**Wrnip1 ATPase WRNIP1, Rattus norvegicus**

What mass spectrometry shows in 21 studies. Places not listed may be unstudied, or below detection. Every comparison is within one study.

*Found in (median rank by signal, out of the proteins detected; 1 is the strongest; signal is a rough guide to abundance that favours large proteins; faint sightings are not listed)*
• NR8383 cells; #2200 of 6000 (1 study)
• INS-1 832/13 cells; #1700 of 3200 (1 study)
• R28 cells; #2000 of 4200 (1 study)
• INS-1 cells; #2300 of 5000 (1 study)
• PC12 cells; #2000 of 3700 (2 studies, 1800 to 2200)
• cortical neurons; #2400 of 4700 (1 study)
• cultured neuronal cells; #2900 of 6300 (1 study)
• INS-1E cells; #3800 of 10000 (1 study)
• heart primordium; #3300 of 7200 (1 study)
• cerebellum molecular layer; #3000 of 5100 (1 study)
• hippocampus; #4000 of 8000 (3 studies, 3000 to 5000)
• primitive heart tube; #3900 of 7100 (1 study)
• neurointermediate lobe of pituitary; #4200 of 7300 (2 studies, 4000 to 4400)
• bone marrow mesenchymal stromal cells; #4300 of 7300 (1 study)
• heart; #4300 of 6700 (1 study)
• frontal cortex; #4400 of 6700 (1 study)

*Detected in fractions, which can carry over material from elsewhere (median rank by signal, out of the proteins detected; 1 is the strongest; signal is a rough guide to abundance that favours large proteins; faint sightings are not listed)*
• INS-1E cells, nucleus; #1300 of 9300 (1 study)

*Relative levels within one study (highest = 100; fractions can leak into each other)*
• fractions of INS-1E cells: nucleus 100, whole 17, cytoplasm 13, membranes 13

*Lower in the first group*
• rat PC12 cells (total cell lysate) | ATG5 knockout vs wild type | 1.5x (n=3)

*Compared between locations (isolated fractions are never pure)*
• Rattus norvegicus INS-1E cells | cytoplasm vs total lysate | 1.7x lower (n=3)
• Rattus norvegicus INS-1E cells | membrane fraction vs total lysate | 1.6x lower (n=3)
• Rattus norvegicus INS-1E cells | nucleus vs total lysate | 5.7x higher (n=3)

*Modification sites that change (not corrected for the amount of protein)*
• S75 phosphorylation (Q8CG07): differentiated rat L6 myotubes | aripiprazole vs untreated | 2x higher (n=4)
• S77 phosphorylation (Q8CG07): differentiated rat L6 myotubes | aripiprazole vs untreated | 2.2x higher (n=4)
• S78 phosphorylation (Q8CG07): differentiated rat L6 myotubes | DNP vs untreated | 1.7x higher (n=4)
• S78 phosphorylation (Q8CG07): differentiated rat L6 myotubes | aripiprazole vs untreated | 2.2x higher (n=4)